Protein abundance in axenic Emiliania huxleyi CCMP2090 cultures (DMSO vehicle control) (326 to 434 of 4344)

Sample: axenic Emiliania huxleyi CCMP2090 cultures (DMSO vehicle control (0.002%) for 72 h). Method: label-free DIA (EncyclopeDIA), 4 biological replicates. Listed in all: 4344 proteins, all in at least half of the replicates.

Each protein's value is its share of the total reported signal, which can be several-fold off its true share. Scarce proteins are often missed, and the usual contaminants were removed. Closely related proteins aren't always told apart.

• Lhcf5 Light harvesting protein: 0.067%
• MAP1 Membrane aminopeptidase I: 0.066%
• EMIHUDRAFT_522053 Cation-transporting P-type ATPase N-terminal domain-containing protein: 0.066%
• EMIHUDRAFT_441078 Uncharacterized protein: 0.066%
• EMIHUDRAFT_421356 Cell division cycle protein 48: 0.066%
• GAPN Succinate-semialdehyde dehydrogenase, mitochondrial: 0.066%
• EMIHUDRAFT_459881 FKBP3 basic tilted helix bundle domain-containing protein: 0.065%
• ATPVG V-type proton ATPase subunit G: 0.065%
• EMIHUDRAFT_436544 S1 motif domain-containing protein: 0.064%
• EMIHUDRAFT_441403 phosphoglucomutase (alpha-D-glucose-1,6-bisphosphate-dependent): 0.064%
• EMIHUDRAFT_441720 Choline dehydrogenase: 0.064%
• EMIHUDRAFT_417676 KOW domain-containing protein: 0.064%
• EMIHUDRAFT_205459 Peptidyl-prolyl cis-trans isomerase: 0.063%
• EMIHUDRAFT_434239 VWFA domain-containing protein: 0.063%
• EMIHUDRAFT_462358 Uncharacterized protein: 0.063%
• EMIHUDRAFT_454655 Uncharacterized protein: 0.063%
• EMIHUDRAFT_461962 Nodulation protein E: 0.063%
• EMIHUDRAFT_443003 Cullin family profile domain-containing protein: 0.063%
• EMIHUDRAFT_454120 Aspartate-semialdehyde dehydrogenase: 0.063%
• EMIHUDRAFT_458913 Hsp104: 0.063%
• EMIHUDRAFT_205373 Uncharacterized protein: 0.063%
• EMIHUDRAFT_106019 Uncharacterized protein: 0.063%
• EMIHUDRAFT_434018 Fructose-1,6-bisphosphatase, cytosolic: 0.062%
• RAN-1 GTP-binding nuclear protein: 0.062%
• rps3 Small ribosomal subunit protein uS3c: 0.061%
• EMIHUDRAFT_452477 Uncharacterized protein: 0.061%
• EMIHUDRAFT_470492 Uncharacterized protein: 0.061%
• petB Cytochrome b6: 0.061%
• atpE ATP synthase epsilon chain, chloroplastic: 0.061%
• EMIHUDRAFT_457790 Uncharacterized protein: 0.061%
• EMIHUDRAFT_229044 Uncharacterized protein: 0.06%
• EMIHUDRAFT_431150 Putative cytochrome c: 0.06%
• EMIHUDRAFT_58086 Large ribosomal subunit protein eL24-related N-terminal domain-containing protein: 0.06%
• EMIHUDRAFT_464234 Nicotinamide phosphoribosyltransferase: 0.06%
• EMIHUDRAFT_429394 30S ribosomal protein S15: 0.06%
• EMIHUDRAFT_422016 Uncharacterized protein: 0.06%
• EMIHUDRAFT_420632 2-oxoglutarate reductase: 0.06%
• Lhcf42 Light harvesting protein: 0.06%
• EMIHUDRAFT_70132 Large ribosomal subunit protein uL24 C-terminal domain-containing protein: 0.059%
• rpl2 Large ribosomal subunit protein uL2c: 0.059%
• EMIHUDRAFT_363433 SPFH domain-containing protein: 0.059%
• EMIHUDRAFT_457349 Translocon Sec61/SecY plug domain-containing protein: 0.059%
• EMIHUDRAFT_432785 Sugar phosphate transporter domain-containing protein: 0.059%
• EMIHUDRAFT_466893 Protein translocase subunit SecA: 0.059%
• EMIHUDRAFT_454930 UTP-monosaccharide-1-phosphate uridylyltransferase: 0.059%
• EMIHUDRAFT_69198 S1 motif domain-containing protein: 0.058%
• AAT1 Aspartate aminotransferase: 0.058%
• EMIHUDRAFT_360281 Long-chain specific acyl-CoA dehydrogenase: 0.058%
• Lhcf15_1 Light harvesting protein: 0.058%
• EMIHUDRAFT_308356 Glutathione peroxidase: 0.057%
• EMIHUDRAFT_438455 fumarate hydratase: 0.057%
• EMIHUDRAFT_431920 Glycine-rich protein: 0.057%
• EMIHUDRAFT_450720 40S ribosomal protein S26: 0.057%
• EMIHUDRAFT_363813 Peptidyl-prolyl cis-trans isomerase: 0.056%
• CYPB1 Peptidyl-prolyl cis-trans isomerase: 0.056%
• EMIHUDRAFT_455541 Uncharacterized protein: 0.056%
• EMIHUDRAFT_103401 KARI N-terminal Rossmann domain-containing protein: 0.056%
• EHUX00137_LOCUS46952 phenylalanine--tRNA ligase: 0.056%
• EMIHUDRAFT_311819 Cytochrome c1: 0.055%
• EMIHUDRAFT_417649 Alpha subunit of succinate-CoA ligase: 0.055%
• EMIHUDRAFT_461250 Cell division cycle protein 48: 0.055%
• EMIHUDRAFT_450596 MPN domain-containing protein: 0.055%
• ATPVD2 Vacuolar H+-ATPase V1 sector, subunit D: 0.055%
• EMIHUDRAFT_351730 Large ribosomal subunit protein uL6 alpha-beta domain-containing protein: 0.054%
• EMIHUDRAFT_447689 CSD domain-containing protein: 0.054%
• EMIHUDRAFT_65821 Adenylate kinase: 0.054%
• EMIHUDRAFT_455163 threonine ammonia-lyase: 0.054%
• EMIHUDRAFT_427548 Ribosomal eL28/Mak16 domain-containing protein: 0.054%
• EMIHUDRAFT_440955 peptidylprolyl isomerase: 0.054%
• EMIHUDRAFT_370251 2Fe-2S ferredoxin-type domain-containing protein: 0.054%
• EMIHUDRAFT_351999 60S ribosomal protein L32: 0.054%
• rpl3 Large ribosomal subunit protein uL3c: 0.053%
• EMIHUDRAFT_418961 GUN4-like domain-containing protein: 0.053%
• Rab6-1 Rab6, rab family GTPase: 0.053%
• EMIHUDRAFT_444395 Uncharacterized protein: 0.053%
• EHUX00137_LOCUS19323 UDP-glucuronate decarboxylase: 0.052%
• NEUB N-acetylneuraminic acid synthase: 0.052%
• Lhcf2 Light harvesting protein: 0.052%
• EMIHUDRAFT_452643 Tr-type G domain-containing protein: 0.052%
• EMIHUDRAFT_442798 Proteasome subunit alpha type: 0.052%
• EMIHUDRAFT_448687 peptidylprolyl isomerase: 0.052%
• EMIHUDRAFT_465241 AMP-dependent synthetase/ligase domain-containing protein: 0.052%
• EMIHUDRAFT_460274 Uncharacterized protein: 0.052%
• EMIHUDRAFT_115614 Uncharacterized protein: 0.051%
• EMIHUDRAFT_240177 Small ribosomal subunit protein uS5 C-terminal domain-containing protein: 0.051%
• rps13 Small ribosomal subunit protein uS13c: 0.051%
• EMIHUDRAFT_418804 Aminopeptidase: 0.051%
• EMIHUDRAFT_457781 Uncharacterized protein: 0.051%
• rps10 Small ribosomal subunit protein uS10c: 0.051%
• EMIHUDRAFT_437396 Uncharacterized protein: 0.051%
• EMIHUDRAFT_447603 Uncharacterized protein: 0.05%
• Lhcf35 Light harvesting protein: 0.049%
• EMIHUDRAFT_350745 rRNA 2'-O-methyltransferase fibrillarin: 0.049%
• EMIHUDRAFT_439544 Uncharacterized protein: 0.049%
• EMIHUDRAFT_462433 Uncharacterized protein: 0.049%
• EMIHUDRAFT_442529 60S ribosomal protein L36: 0.049%
• Lhcf7 Light harvesting protein: 0.049%
• EHUX00137_LOCUS16866 Uncharacterized protein: 0.049%
• Lhcf47 Light harvesting protein: 0.049%
• EMIHUDRAFT_424731 Uncharacterized protein: 0.048%
• rps8 Small ribosomal subunit protein uS8c: 0.048%
• EMIHUDRAFT_432459 Cytochrome c oxidase subunit VIb: 0.048%
• EMIHUDRAFT_457279 Uncharacterized protein: 0.048%
• EMIHUDRAFT_443114 Glucosamine/galactosamine-6-phosphate isomerase domain-containing protein: 0.048%
• COPB2-1 Coatomer subunit beta': 0.048%
• EMIHUDRAFT_212438 diaminopimelate epimerase: 0.048%
• EMIHUDRAFT_434648 Large ribosomal subunit protein uL18 C-terminal eukaryotes domain-containing protein: 0.048%
• EMIHUDRAFT_439486 40S ribosomal protein S19: 0.047%
• PYC1 Pyruvate carboxylase: 0.047%